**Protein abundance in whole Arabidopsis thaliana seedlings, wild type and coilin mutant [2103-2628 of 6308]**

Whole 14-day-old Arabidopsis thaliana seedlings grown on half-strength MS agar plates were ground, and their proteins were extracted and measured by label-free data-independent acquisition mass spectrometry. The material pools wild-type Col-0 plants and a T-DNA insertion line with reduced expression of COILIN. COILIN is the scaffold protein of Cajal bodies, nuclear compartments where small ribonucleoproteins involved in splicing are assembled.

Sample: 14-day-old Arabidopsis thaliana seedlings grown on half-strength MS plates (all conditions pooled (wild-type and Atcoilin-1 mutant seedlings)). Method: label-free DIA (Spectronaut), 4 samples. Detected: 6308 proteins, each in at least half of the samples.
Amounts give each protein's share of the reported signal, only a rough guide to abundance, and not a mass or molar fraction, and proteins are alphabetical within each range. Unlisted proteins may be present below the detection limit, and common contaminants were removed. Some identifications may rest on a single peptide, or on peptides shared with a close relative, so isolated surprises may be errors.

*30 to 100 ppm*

| gene | name |
| --- | --- |
| 4CLL7 | 4-coumarate--CoA ligase-like 7 |
| ABCG36 | ABC transporter G family member 36 |
| ACC1 | Acetyl-CoA carboxylase 1 |
| ACX4 | Acyl-coenzyme A oxidase 4, peroxisomal |
| AGO1 | Protein argonaute 1 |
| AIM1 | Peroxisomal fatty acid beta-oxidation multifunctional protein AIM1 |
| ALDH2B7 | Aldehyde dehydrogenase family 2 member B7, mitochondrial |
| ALY1 | THO complex subunit 4A |
| APUM5 | Pumilio homolog 5 |
| ARGAH1 | Arginase 1, mitochondrial |
| At1g05350 | Ubiquitin-like modifier-activating enzyme 5 |
| At1g08370 | mRNA-decapping enzyme-like protein |
| At1g11360 | UspA domain-containing protein |
| At1g12800 | Uncharacterized protein At1g12800 |
| At1g14310 | F14L17.7 protein |
| At1g18980 | Germin-like protein subfamily T member 2 |
| AT1G19140.1 |  |
| AT1G20220.1 |  |
| AT1G20225.1 |  |
| At1g21630 | Calcium-binding EF hand family protein |
| At1g23180 | ARM repeat superfamily protein |
| At1g26160 | 5'-deoxynucleotidase |
| At1g28350 | Tyrosine--tRNA ligase 2, cytoplasmic |
| AT1G29250.1 |  |
| At1g29700 | (thale cress) hypothetical protein |
| At1g35420 | Carboxymethylenebutenolidase homolog |
| At1g43190 | Polypyrimidine tract-binding protein homolog 3 |
| At1g47710 | Serpin-ZX |
| At1g52360 | Coatomer subunit beta'-2 |
| At1g54020 | GDSL esterase/lipase At1g54020 |
| At1g54290/At4g27130 | Protein translation factor SUI1 homolog 2 |
| At1g55265 | Uncharacterized protein |
| At1g56110 | Nucleolar protein 56 |
| At1g60990 | Putative transferase At1g60990, chloroplastic |
| At1g63290 | Ribulose-phosphate 3-epimerase |
| At1g66070 | Eukaryotic translation initiation factor 3 subunit J |
| At1g66100 | Probable thionin-2.4 |
| At1g66680 | AR401 |
| At1g67680 | Signal recognition particle subunit SRP72 |
| At1g70570 | Anthranilate phosphoribosyltransferase |
| At1g72640 | At1g72640 |
| At1g76010 | Uncharacterized protein At1g76010 |
| At1g80030 | AT1G80030 protein |
| At2g15220 | Plant basic secretory protein (BSP) family protein |
| At2g17320 | AT2G17320 protein |
| At2g21270 | (thale cress) hypothetical protein |
| At2g21960 | Expressed protein |
| At2g22400 | Uncharacterized protein At2g22400 |
| At2g23390 | Uncharacterized protein |
| At2g24580 | Probable sarcosine oxidase |
| At2g25830 | Probable transcriptional regulatory protein At2g25830 |
| At2g26210 | Uncharacterized protein At2g26210 |
| At2g28790 | Pathogenesis-related thaumatin superfamily protein |
| At2g29320 | Tropinone reductase homolog At2g29320 |
| At2g33590 | CRL1 |
| At2g35450 | Uncharacterized protein At2g35450 |
| At2g38770 | Uncharacterized protein At2g38770 |
| At2g41380 | (thale cress) hypothetical protein |
| At2g44310 | (thale cress) hypothetical protein |
| At2g45640 | Histone deacetylase complex subunit SAP18 |
| At2g47970 | NPL4-like protein 2 |
| At3g01520 | Universal stress protein A-like protein |
| At3g01660 | At3g01660 |
| At3g02770 | Putative 4-hydroxy-4-methyl-2-oxoglutarate aldolase 1 |
| At3g03100 | Probable NADH dehydrogenase [ubiquinone] 1 alpha subcomplex subunit 12 |
| At3g03920 | Putative H/ACA ribonucleoprotein complex subunit 1-like protein 1 |
| AT3G05000.1 |  |
| At3g06035 | Uncharacterized GPI-anchored protein At3g06035 |
| At3g07670 | Rubisco methyltransferase family protein |
| At3g07810 | Putative RNA-binding protein |
| AT3G09980.1 |  |
| At3g13560 | Glucan endo-1,3-beta-glucosidase 4 |
| At3g15020 | Malate dehydrogenase 2, mitochondrial |
| At3g15090 | AT3g15090/K15M2_24 |
| At3g16190 | Probable inactive nicotinamidase At3g16190 |
| At3g17500 | Putative F-box protein At3g17500 |
| At3g22220 | HAT transposon superfamily |
| At3g22850 | (thale cress) hypothetical protein |
| AT3G46430.1 |  |
| AT3G47800.1 |  |
| At3g48140 | (thale cress) hypothetical protein |
| At3g50270 | HXXXD-type acyl-transferase family protein |
| At3g51730 | Pulmonary surfactant-associated protein B |
| At3g52155 | Uncharacterized protein At3g52155, chloroplastic |
| AT3G52230.1 |  |
| At3g53970 | Probable proteasome inhibitor |
| At3g56130 | Lipoyl-binding domain-containing protein |
| AT3G61540.1 |  |
| At3g62360 | Uncharacterized protein At3g62360 |
| At4g01037 | Protein WHAT'S THIS FACTOR 1 homolog, chloroplastic |
| At4g02340 | soluble epoxide hydrolase |
| At4g03200 | Uncharacterized protein At4g03200 |
| At4g05090 | Putative 3'(2'),5'-bisphosphate nucleotidase, mitochondrial |
| At4g12830 | AT4g12830/T20K18_180 |
| At4g12850 | (thale cress) hypothetical protein |
| AT4G17720.1 |  |
| At4g22505 | Bifunctional inhibitor/lipid-transfer protein/seed storage 2S albumin superfamily protein |
| At4g26860 | Pyridoxal phosphate homeostasis protein |
| At4g28400 | Probable protein phosphatase 2C 58 |
| AT4G29260.1 |  |
| At4g29480 | (thale cress) hypothetical protein |
| At4g29670 | Thioredoxin-like 2-2, chloroplastic |
| At4g30010 | AT4g30010/F6G3_40 |
| At4g32285 | Probable clathrin assembly protein At4g32285 |
| At4g32560 | Paramyosin-like protein |
| At4g32930 | Uncharacterized protein |
| At4g34290 | (thale cress) hypothetical protein |
| At4g34730 | Probable ribosome-binding factor A, chloroplastic |
| At4g35785 | RNA-binding (RRM/RBD/RNP motifs) family protein |
| At4g35850 | Pentatricopeptide repeat-containing protein At4g35850, mitochondrial |
| AT4G38810.2 |  |
| At4g39680 | SAP domain-containing protein |
| At5g01010 | Uncharacterized protein At5g01010 |
| At5g04710 | aspartyl aminopeptidase |
| At5g04885 | Uncharacterized protein At5g04885 |
| At5g05360 | At5g05360 |
| At5g08100 | Isoaspartyl peptidase/L-asparaginase 1 |
| At5g11330 | FAD-binding domain-containing protein |
| At5g11680 | Classical AGP protein |
| AT5G11720.1 |  |
| At5g11810 | Uncharacterized protein |
| At5g12950 | Proline-tRNA ligase (DUF1680) |
| At5g16590 | Probable inactive receptor kinase At5g16590 |
| AT5G16660.1 |  |
| At5g17670 | GPI inositol-deacylase |
| At5g18400 | Anamorsin homolog |
| At5g20060 | Alpha/beta-Hydrolases superfamily protein |
| At5g20950 | Beta-D-glucan exohydrolase-like protein |
| At5g22320 | Leucine-rich repeat (LRR) family protein |
| At5g25940 | Nodulin-like protein |
| At5g27560 | DUF1995 domain protein, putative (DUF1995) |
| At5g36230 | ARM repeat superfamily protein |
| At5g37475 | Eukaryotic translation initiation factor 3 subunit J |
| At5g38520 | AB hydrolase-1 domain-containing protein |
| At5g38830 | Cysteine--tRNA ligase 2, cytoplasmic |
| At5g39590 | (thale cress) hypothetical protein |
| At5g42100 | Glucan endo-1,3-beta-glucosidase 10 |
| At5g42765 | Uncharacterized protein |
| AT5G44020.1 |  |
| At5g46070 | Uncharacterized protein At5g46070 |
| At5g47570 | NADH dehydrogenase [ubiquinone] 1 beta subcomplex subunit 8, mitochondrial |
| At5g51830 | Probable fructokinase-7 |
| At5g55070 | Dihydrolipoyllysine-residue succinyltransferase component of 2-oxoglutarate dehydrogenase complex 1, mitochondrial |
| At5g56260 | Putative 4-hydroxy-4-methyl-2-oxoglutarate aldolase 3 |
| At5g57170 | L-dopachrome isomerase |
| At5g58110 | AT5g58110/k21l19_90 |
| At5g62140 | Uncharacterized protein At5g62140 |
| At5g64250 | Uncharacterized protein |
| At5g64270 | Nuclear protein-like |
| At5g64400 | (thale cress) hypothetical protein |
| AT5G65760.1 |  |
| At5g67630 | RuvB-like helicase |
| ATTI4 | Defensin-like protein 196 |
| B''BETA/B''GAMMA | Serine/threonine protein phosphatase 2A regulatory subunit B''beta |
| BCAT4 | Methionine aminotransferase BCAT4 |
| BGAL2 | Beta-galactosidase 2 |
| BGLU8 | Beta-glucosidase 8 |
| BRN1 | RNA-binding protein BRN1 |
| BSL1 | Serine/threonine-protein phosphatase BSL1 |
| BXL6 | Probable beta-D-xylosidase 6 |
| CAD1 | Probable cinnamyl alcohol dehydrogenase 1 |
| CAF1-6 | Probable CCR4-associated factor 1 homolog 6 |
| CAM7/CAM6 | Calmodulin-7 |
| CAS1 | Cycloartenol synthase |
| CCaP1 | Cytosolic calcium-binding protein 1 |
| CCR1 | Cinnamoyl-CoA reductase 1 |
| CDI | Protein CDI |
| CEP2 | KDEL-tailed cysteine endopeptidase CEP2 |
| CHUP1 | Protein CHUP1, chloroplastic |
| CIB22 | NADH dehydrogenase [ubiquinone] 1 beta subcomplex subunit 9 |
| CIP1 | COP1-interactive protein 1 |
| CLMP1 | Protein CLMP1 |
| CLPF | Clp protease adapter protein ClpF, chloroplastic |
| CNX1 | Molybdopterin biosynthesis protein CNX1 |
| COX5B-1 | Cytochrome c oxidase subunit 5b-1, mitochondrial |
| CPK6 | Calcium-dependent protein kinase 6 |
| CRWN1 | Protein CROWDED NUCLEI 1 |
| CSE | Caffeoylshikimate esterase |
| CSN1 | COP9 signalosome complex subunit 1 |
| CSP1 | Cold shock protein 1 |
| CSP3 | Cold shock domain-containing protein 3 |
| CXE7 | Probable carboxylesterase 7 |
| CYP19-4 | Peptidyl-prolyl cis-trans isomerase CYP19-4 |
| CYP20-1 | Peptidyl-prolyl cis-trans isomerase CYP20-1 |
| CYTB5-D | Cytochrome B5 isoform D |
| DAPB3 | Dihydrodipicolinate reductase-like protein CRR1, chloroplastic |
| DEK3 | DEK domain-containing chromatin-associated protein 3 |
| DGR1 | Protein DUF642 L-GALACTONO-1,4-LACTONE-RESPONSIVE GENE 1 |
| DHNAT1 | 1,4-dihydroxy-2-naphthoyl-CoA thioesterase 1 |
| DIR20 | Dirigent protein 20 |
| DIT2-1 | Dicarboxylate transporter 2.1, chloroplastic |
| DRP2A | Dynamin-2A |
| ECH2 | Enoyl-CoA hydratase 2, peroxisomal |
| ECI2 | Enoyl-CoA delta isomerase 2, peroxisomal |
| ENODL13 | Early nodulin-like protein 13 |
| F3H | Naringenin,2-oxoglutarate 3-dioxygenase |
| FACT | Fatty alcohol:caffeoyl-CoA acyltransferase |
| FDC2 | Ferredoxin C 2, chloroplastic |
| FHY1 | Flavin mononucleotide hydrolase 1, chloroplatic |
| FIP1 | GEM-like protein 1 |
| FKBP20-2 | Peptidyl-prolyl cis-trans isomerase FKBP20-2, chloroplastic |
| FLA1 | Fasciclin-like arabinogalactan protein 1 |
| FLK | Flowering locus K homology domain |
| FPGS1 | Folylpolyglutamate synthase |
| G6PD6 | Glucose-6-phosphate 1-dehydrogenase 6, cytoplasmic |
| GET3A | ATPase GET3A |
| GGPPS1 | Heterodimeric geranylgeranyl pyrophosphate synthase large subunit 1, chloroplastic |
| GLP4 | Germin-like protein subfamily 2 member 1 |
| GPP2 | (DL)-glycerol-3-phosphatase 2 |
| GRXS15 | Monothiol glutaredoxin-S15, mitochondrial |
| GRXS17 | Monothiol glutaredoxin-S17 |
| GSTF12 | Glutathione S-transferase F12 |
| GSTU16 | Glutathione S-transferase U16 |
| GSTU18 | Glutathione S-transferase U18 |
| GSTU27 | Glutathione S-transferase U27 |
| GSTU7 | Glutathione S-transferase U7 |
| GTE11 | Transcription factor GTE11 |
| GUN4 | Tetrapyrrole-binding protein, chloroplastic |
| GYRA | DNA gyrase subunit A, chloroplastic/mitochondrial |
| HEXO3 | Beta-hexosaminidase 3 |
| HISN2 | Histidine biosynthesis bifunctional protein hisIE, chloroplastic |
| HISN3 | 1-(5-phosphoribosyl)-5-[(5-phosphoribosylamino)methylideneamino] imidazole-4-carboxamide isomerase HISN3, chloroplastic |
| HISN7 | Bifunctional phosphatase IMPL2, chloroplastic |
| HLB1 | Protein HLB1 |
| HMT-2 | Homocysteine S-methyltransferase 2 |
| HP30-1 | Chloroplastic import inner membrane translocase subunit HP30-1 |
| HPD | 4-hydroxyphenylpyruvate dioxygenase |
| HSP70-16 | Heat shock 70 kDa protein 16 |
| HSP90-4 | Heat shock protein 90-4 |
| HXK2 | Hexokinase-2 |
| I-2 | Protein phosphatase inhibitor 2 |
| IGMT4 | Indole glucosinolate O-methyltransferase 4 |
| ILA | Protein ILITYHIA |
| IPS2 | Inositol-3-phosphate synthase isozyme 2 |
| IPS3 | Probable inositol 3-phosphate synthase isozyme 3 |
| ISE2 | DExH-box ATP-dependent RNA helicase DExH15 chloroplastic |
| JAL20 | Jacalin-related lectin 20 |
| KLCR1 | Protein KINESIN LIGHT CHAIN-RELATED 1 |
| LGALDH | L-galactose dehydrogenase |
| LIP2 | Octanoyltransferase LIP2, mitochondrial |
| LOG8 | Cytokinin riboside 5'-monophosphate phosphoribohydrolase LOG8 |
| LON1 | Lon protease homolog 1, mitochondrial |
| LQY1 | Protein disulfide-isomerase LQY1, chloroplastic |
| LSM2 | Sm-like protein LSM2 |
| LSM7 | Sm-like protein LSM7 |
| LYM2 | LysM domain-containing GPI-anchored protein 2 |
| MAP65-1 | 65-kDa microtubule-associated protein 1 |
| MBF1A | Multiprotein-bridging factor 1a |
| MDAR3 | Monodehydroascorbate reductase 3 |
| MES3 | Methylesterase 3 |
| MKK2 | Mitogen-activated protein kinase kinase 2 |
| MOCS2 | Molybdopterin synthase catalytic subunit |
| MPK4 | Mitogen-activated protein kinase 4 |
| MPK6 | Mitogen-activated protein kinase 6 |
| MRF3 | MA3 DOMAIN-CONTAINING TRANSLATION REGULATORY FACTOR 3 |
| MSBP1 | Membrane steroid-binding protein 1 |
| MT-CYB | Cytochrome b |
| MTACP2 | Acyl carrier protein 2, mitochondrial |
| MTK | Methylthioribose kinase |
| NAA10 | N-terminal acetyltransferase A complex catalytic subunit NAA10 |
| NAPRT2 | Nicotinate phosphoribosyltransferase 2 |
| NBP35 | Cytosolic Fe-S cluster assembly factor NBP35 |
| NFS2 | Cysteine desulfurase 1, chloroplastic |
| NIFU1 | NifU-like protein 1, chloroplastic |
| NIFU4 | NifU-like protein 4, mitochondrial |
| NOP5-2 | Probable nucleolar protein 5-2 |
| NRPB3 | DNA-directed RNA polymerases II, IV and V subunit 3 |
| NUDT14 | Nudix hydrolase 14, chloroplastic |
| ORP3A | Oxysterol-binding protein-related protein 3A |
| OTU1 | OVARIAN TUMOR DOMAIN-containing deubiquitinating enzyme 1 |
| PAE2 | Proteasome subunit alpha type-5-B |
| PAI1 | N-(5'-phosphoribosyl)anthranilate isomerase 1, chloroplastic |
| PAL1 | Phenylalanine ammonia-lyase 1 |
| PDS5A | Sister chromatid cohesion protein PDS5 homolog A |
| PDX2 | Probable pyridoxal 5'-phosphate synthase subunit PDX2 |
| PER15 | Peroxidase 15 |
| PER17 | Peroxidase 17 |
| PER49 | Peroxidase 49 |
| PFD2 | Prefoldin subunit 2 |
| PFD3 | Prefoldin subunit 3 |
| PFP-BETA2 | Pyrophosphate--fructose 6-phosphate 1-phosphotransferase subunit beta 2 |
| PH1 | Pleckstrin homology domain-containing protein 1 |
| PIMT1 | Protein-L-isoaspartate O-methyltransferase 1 |
| PIP2-6 | Probable aquaporin PIP2-6 |
| PKP3 | Plastidial pyruvate kinase 3, chloroplastic |
| PP2AB1 | Serine/threonine protein phosphatase 2A 55 kDa regulatory subunit B alpha isoform |
| PP2AB2 | Serine/threonine protein phosphatase 2A 55 kDa regulatory subunit B beta isoform |
| PRIN2 | Protein PLASTID REDOX INSENSITIVE 2, chloroplastic |
| PSL5 | Probable glucan 1,3-alpha-glucosidase |
| PSRP6 | Large ribosomal subunit protein cL38 |
| PTAC14 | Protein PLASTID TRANSCRIPTIONALLY ACTIVE 14 |
| PTAC5 | Protein disulfide isomerase pTAC5, chloroplastic |
| PTAC6 | PLASTID TRANSCRIPTIONALLY ACTIVE protein 6, chloroplastic |
| PTP1 | Protein-tyrosine-phosphatase PTP1 |
| PUMP1 | Mitochondrial uncoupling protein 1 |
| PUR7 | Phosphoribosylaminoimidazole-succinocarboxamide synthase, chloroplastic |
| PUX4 | Plant UBX domain-containing protein 4 |
| PYG7 | Tetratricopeptide repeat domain-containing protein PYG7, chloroplastic |
| QS | Quinolinate synthase, chloroplastic |
| RANGAP1 | RAN GTPase-activating protein 1 |
| RBCX2 | Chaperonin-like RbcX protein 2, chloroplastic |
| RBG3 | Glycine-rich RNA-binding protein 3, mitochondrial |
| RBG4 | Glycine-rich RNA-binding protein 4, mitochondrial |
| RFS5 | Probable galactinol--sucrose galactosyltransferase 5 |
| RH12 | DEAD-box ATP-dependent RNA helicase 12 |
| RNS2 | Ribonuclease 2 |
| RPL12C | Large ribosomal subunit protein uL11x |
| RPL13AC | Large ribosomal subunit protein uL13x |
| RPL28 | Large ribosomal subunit protein bL28c |
| RPL34C | Large ribosomal subunit protein eL34x |
| RPL5B | Large ribosomal subunit protein uL18y |
| RPL9D | Large ribosomal subunit protein uL6x |
| RPN13 | 26S proteasome regulatory subunit RPN13 |
| RPN2 | Dolichyl-diphosphooligosaccharide--protein glycosyltransferase subunit 2 |
| rpoC1 | DNA-directed RNA polymerase subunit beta' |
| RTNLB16 | Reticulon-like protein B16 |
| RZ1A | Glycine-rich RNA-binding protein RZ1A |
| RZ1C | Glycine-rich RNA-binding protein RZ1C |
| SBT1.8 | Subtilisin-like protease SBT1.8 |
| SCPL20 | Serine carboxypeptidase-like 20 |
| SCPL29 | Serine carboxypeptidase-like 29 |
| SCPL42 | Serine carboxypeptidase-like 42 |
| SEC13A | Protein transport protein SEC13 homolog A |
| SEC23B | Protein transport protein SEC23 B |
| SEC24B | Protein transport protein SEC24 B |
| SG1 | protein SLOW GREEN 1, chloroplastic |
| SLY1 | SEC1 family transport protein SLY1 |
| SMD3A | Small nuclear ribonucleoprotein SmD3a |
| SNF4 | Sucrose nonfermenting 4-like protein |
| SPS4 | Sucrose-phosphate synthase 4 |
| STP1 | Sugar transport protein 1 |
| STR15 | Rhodanese-like domain-containing protein 15, chloroplastic |
| STR2 | Thiosulfate/3-mercaptopyruvate sulfurtransferase 2 |
| SYP122 | Syntaxin-122 |
| SYP71 | Syntaxin-71 |
| TATB | Sec-independent protein translocase protein TATB, chloroplastic |
| TH1 | Thiamine biosynthetic bifunctional enzyme TH1, chloroplastic |
| THA2 | Probable low-specificity L-threonine aldolase 2 |
| TKL-2 | Transketolase-2, chloroplastic |
| TOC33 | Translocase of chloroplast 33, chloroplastic |
| TOM9-2 | Mitochondrial import receptor subunit TOM9-2 |
| TPLATE | Protein TPLATE |
| TUBB1 | Tubulin beta-1 chain |
| U2B'' | U2 small nuclear ribonucleoprotein B'' |
| UBA2 | Ubiquitin-activating enzyme E1 2 |
| UBP13 | Ubiquitin C-terminal hydrolase 13 |
| UBP14 | Ubiquitin carboxyl-terminal hydrolase 14 |
| UEV1C | Ubiquitin-conjugating enzyme E2 variant 1C |
| UGD3 | UDP-glucose 6-dehydrogenase 3 |
| UGGT | UDP-glucose:glycoprotein glucosyltransferase |
| UGT71B7 | UDP-glycosyltransferase 71B7 |
| UGT72B1 | UDP-glycosyltransferase 72B1 |
| UGT74F2 | UDP-glycosyltransferase 74F2 |
| UGT75D1 | UDP-glycosyltransferase 75D1 |
| UMK1 | Probable UMP-CMP kinase 1 |
| UREG | Urease accessory protein G |
| UROS | Uroporphyrinogen-III synthase, chloroplastic |
| USP | UDP-sugar pyrophosphorylase |
| UVR3 | (6-4)DNA photolyase |
| UXS3 | UDP-glucuronic acid decarboxylase 3 |
| VDAC2 | Mitochondrial outer membrane protein porin 2 |
| VIK | Serine/threonine-protein kinase VIK |
| VPS26A | Vacuolar protein sorting-associated protein 26A |
| VPS32.1 | Vacuolar protein sorting-associated protein 32 homolog 1 |
| VPS33 | Vacuolar protein-sorting-associated protein 33 homolog |
| VPS52 | Vacuolar protein sorting-associated protein 52 A |
| WPP2 | WPP domain-containing protein 2 |
| Y3IP1 | Ycf3-interacting protein 1, chloroplastic |
| YBEY | Endoribonuclease YBEY, chloroplastic |
| ZFN1 | Zinc finger CCCH domain-containing protein 33 |

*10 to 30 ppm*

| symbol | description |
| --- | --- |
| ABC1K1 | Protein ACTIVITY OF BC1 COMPLEX KINASE 1, chloroplastic |
| ABCF3 | ABC transporter F family member 3 |
| ACA8 | Calcium-transporting ATPase 8, plasma membrane-type |
| AL7 | PHD finger protein ALFIN-LIKE 7 |
| APC3/APC2 | Calcium-dependent mitochondrial ATP-magnesium/phosphate carrier protein 3 |
| APT3 | Adenine phosphoribosyltransferase 3 |
| ARL8A | ADP-ribosylation factor-like protein 8a |
| At1g02080 | Uncharacterized protein At1g02080 |
| At1g02150 | Pentatricopeptide repeat-containing protein At1g02150 |
| At1g08110 | Lactoylglutathione lyase |
| At1g22330 | RRM domain-containing protein |
| At1g22430 | Alcohol dehydrogenase-like 1 |
| At1g24610 | (thale cress) hypothetical protein |
| At1g27030 | 2-oxoadipate dioxygenase/decarboxylase |
| At1g30470 | SIT4 phosphatase-associated family protein |
| At1g44820 | At1g44820 |
| At1g48750 | (thale cress) hypothetical protein |
| AT1G49670.1 |  |
| At1g49750 | At1g49750 |
| At1g54500 | At1g54500/F20D21_31 |
| At1g64680 | At1g64680 |
| At1g65220 | W2 domain-containing protein |
| At1g68185 | Ubiquitin-like superfamily protein |
| At1g77670 | At1g77670 |
| At2g03420 | Uncharacterized protein At2g03420 |
| At2g21160 | Translocon-associated protein subunit alpha |
| At2g25430 | Putative clathrin assembly protein At2g25430 |
| At2g26230 | Uricase |
| At2g28430 | At2g28430/T1B3.5 |
| At2g32240 | At2g32240/F22D22.1 |
| At2g36410 | Expressed protein |
| At2g43590 | Endochitinase At2g43590 |
| At2g44760 | Dihydroorotate dehydrogenase (DUF3598) |
| At3g06610 | DNA-binding enhancer protein-like protein |
| At3g07460 | Transmembrane protein |
| At3g28270 | UPF0496 protein At3g28270 |
| At3g45190 | SIT4 phosphatase-associated family protein |
| At3g60440 | Phosphoglycerate mutase family protein |
| AT3G61990.1 |  |
| At4g02860 | Uncharacterized protein At4g02860 |
| At4g18970 | GDSL esterase/lipase At4g18970 |
| At4g23680 | Bet v I/Major latex protein domain-containing protein |
| At4g28780 | GDSL esterase/lipase At4g28780 |
| At4g29680 | Alkaline-phosphatase-like family protein |
| At4g29700 | Uncharacterized protein |
| At4g30220 | Probable small nuclear ribonucleoprotein F |
| At4g34215 | Probable carbohydrate esterase At4g34215 |
| At4g39150 | AT4g39150/T22F8_50 |
| AT4G39960.1 |  |
| At5g01750 | Protein LURP-one-related 15 |
| At5g02740 | Uncharacterized protein At5g02740 |
| At5g07830 | Heparanase-like protein 1 |
| AT5G08540.1 |  |
| AT5G14030.1 |  |
| At5g14540 | AT5G14540 protein |
| At5g24710 | Uncharacterized protein At5g24710 |
| At5g25070 | Neurofilament light protein |
| AT5G54940.1 |  |
| At5g58090 | Glucan endo-1,3-beta-glucosidase 6 |
| At5g66550 | Maf-like protein |
| BGAL4 | Beta-galactosidase 4 |
| BGAL6 | Beta-galactosidase 6 |
| BIG3 | Brefeldin A-inhibited guanine nucleotide-exchange protein 3 |
| BRO1 | Vacuolar-sorting protein BRO1 |
| CBF5 | H/ACA ribonucleoprotein complex subunit 4 |
| CBR1 | NADH--cytochrome b5 reductase 1 |
| CDKA-1 | Cyclin-dependent kinase A-1 |
| CIPK26 | CBL-interacting serine/threonine-protein kinase 26 |
| CML50 | Probable calcium-binding protein CML50 |
| CS26 | S-sulfo-L-cysteine synthase (O-acetyl-L-serine-dependent), chloroplastic |
| CSP4 | Cold shock domain-containing protein 4 |
| CWINV1 | Beta-fructofuranosidase, insoluble isoenzyme CWINV1 |
| DJ1E | DJ-1 protein homolog E |
| EIF4G | Eukaryotic translation initiation factor 4G |
| ELF5A-1 | Eukaryotic translation initiation factor 5A-1 |
| EPSIN2 | Clathrin interactor EPSIN 2 |
| ERD7 | Protein EARLY-RESPONSIVE TO DEHYDRATION 7, chloroplastic |
| FIS1A | Mitochondrial fission 1 protein A |
| FLS5 | Probable flavonol synthase 5 |
| FUC95A | Alpha-L-fucosidase 2 |
| FZL | Probable transmembrane GTPase FZO-like, chloroplastic |
| GAMMA-ADR | AP-1 complex subunit gamma-1 |
| GC6 | Golgin candidate 6 |
| GDPDL4 | Glycerophosphodiester phosphodiesterase GDPDL4 |
| GGCT2;3 | Gamma-glutamylcyclotransferase 2-3 |
| GH3.15 | Indole-3-acetic acid-amido synthetase GH3.15 |
| GLTP1 | Glycolipid transfer protein 1 |
| GULLO2 | L-gulonolactone oxidase 2 |
| HIPL1 | HIPL1 protein |
| HIPP27 | Heavy metal-associated isoprenylated plant protein 27 |
| HIT4 | Protein HEAT INTOLERANT 4 |
| HMGB2 | High mobility group B protein 2 |
| HST | Shikimate O-hydroxycinnamoyltransferase |
| INVE | Alkaline/neutral invertase E, chloroplastic |
| ITPK1 | Inositol-tetrakisphosphate 1-kinase 1 |
| KEA1 | K(+) efflux antiporter 1, chloroplastic |
| LACS9 | Long chain acyl-CoA synthetase 9, chloroplastic |
| LEA14 | Probable desiccation-related protein LEA14 |
| LSM6B | Sm-like protein LSM36B |
| LTP3 | Non-specific lipid-transfer protein 3 |
| MAM3 | Methylthioalkylmalate synthase 3, chloroplastic |
| MRF1 | MA3 DOMAIN-CONTAINING TRANSLATION REGULATORY FACTOR 1 |
| MSBP2 | Membrane steroid-binding protein 2 |
| MSI2 | WD-40 repeat-containing protein MSI2 |
| NCA1 | Protein NCA1 |
| NIFU5 | NifU-like protein 5, mitochondrial |
| NUP93A | Nuclear pore complex protein NUP93A |
| ORP3C | Oxysterol-binding protein-related protein 3C |
| OST48 | Dolichyl-diphosphooligosaccharide--protein glycosyltransferase 48 kDa subunit |
| PAE3 | Pectin acetylesterase 3 |
| PAL3 | Phenylalanine ammonia-lyase 3 |
| PAP5 | Probable plastid-lipid-associated protein 5, chloroplastic |
| PER23 | Peroxidase 23 |
| PFD6 | Prefoldin subunit 6 |
| PFK1 | ATP-dependent 6-phosphofructokinase 1 |
| PFP-ALPHA2 | Pyrophosphate--fructose 6-phosphate 1-phosphotransferase subunit alpha 2 |
| PIP1-1 | Aquaporin PIP1-1 |
| PMK | Phosphomevalonate kinase, peroxisomal |
| PMRT15 | Protein arginine N-methyltransferase 1.5 |
| PRMT10 | Protein arginine N-methyltransferase PRMT10 |
| PSL4 | Glucosidase 2 subunit beta |
| PTAC10 | Protein PLASTID TRANSCRIPTIONALLY ACTIVE 10 |
| PYR4 | Dihydroorotase, mitochondrial |
| QPT | Nicotinate-nucleotide pyrophosphorylase [carboxylating], chloroplastic |
| RABE1C | Ras-related protein RABE1c |
| RD29A | Low-temperature-induced 78 kDa protein |
| RHON1 | Rho-N domain-containing protein 1, chloroplastic |
| RICE1 | Protein RISC-INTERACTING CLEARING 3'-5' EXORIBONUCLEASE 1 |
| RPI4 | Probable ribose-5-phosphate isomerase 4, chloroplastic |
| RPL13D | Large ribosomal subunit protein eL13x |
| RPN3B | 26S proteasome non-ATPase regulatory subunit 3 homolog B |
| rpoC2 | DNA-directed RNA polymerase subunit beta'' |
| RPS4D | Small ribosomal subunit protein eS4x |
| SAR1A | Small COPII coat GTPase SAR1A |
| SCAMP3 | Secretory carrier-associated membrane protein 3 |
| SCP2 | Sterol carrier protein 2 |
| SCPL35 | Serine carboxypeptidase-like 35 |
| SRK2D | Serine/threonine-protein kinase SRK2D |
| SSL12 | Protein STRICTOSIDINE SYNTHASE-LIKE 12 |
| TEB | Protein TEEBE |
| TOM40-1 | Mitochondrial import receptor subunit TOM40-1 |
| TS2 | Threonine synthase 2, chloroplastic |
| TSA1 | TSK-associating protein 1 |
| U2AF65A | Splicing factor U2af large subunit A |
| UBP1A | Oligouridylate-binding protein 1A |
| UBP1B | Oligouridylate-binding protein 1B |
| UCH3 | Ubiquitin carboxyl-terminal hydrolase 3 |
| UGT74C1 | UDP-glycosyltransferase 74C1 |
| UGT79B2 | UDP-glycosyltransferase 79B2 |
| UKL1 | Uridine/cytidine kinase UKL1, chloroplastic |
| VAMP721 | Vesicle-associated membrane protein 721 |
| VIP3 | WD repeat-containing protein VIP3 |
| WEB1 | Protein WEAK CHLOROPLAST MOVEMENT UNDER BLUE LIGHT 1 |
| WLIM1 | LIM domain-containing protein WLIM1 |
| XTH6 | Probable xyloglucan endotransglucosylase/hydrolase protein 6 |
| YIP4B | Protein YIP4b |